**Sus scrofa TRAPPC4 Trafficking protein particle complex subunit 4**

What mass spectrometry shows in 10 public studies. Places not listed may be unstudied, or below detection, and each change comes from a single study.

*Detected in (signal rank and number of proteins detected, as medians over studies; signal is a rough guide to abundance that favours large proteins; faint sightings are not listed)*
lung  no. 1800 of 4600 (1 study)
cerebral cortex  no. 1900 of 4600 (1 study)
caudate nucleus  no. 2000 of 5100 (1 study)
pancreatic ductal organoids  no. 2600 of 8300 (1 study)
kidney  no. 1800 of 3300 (1 study)
duodenum  no. 2100 of 3500 (1 study)
jejunum  no. 2200 of 3500 (1 study)
lung  no. 3000 of 6100 (1 study)
liver  no. 3000 of 5600 (1 study)
longissimus dorsi muscle  no. 3000 of 5100 (1 study)
pancreas  no. 3600 of 6900 (1 study)
anterior pituitary cells  no. 3700 of 6400 (1 study)

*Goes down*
6 months vs 0 months old, large-body Lijiang pigs, in longissimus dorsi muscle of large-body Lijiang pigs: 1.8× (n=3)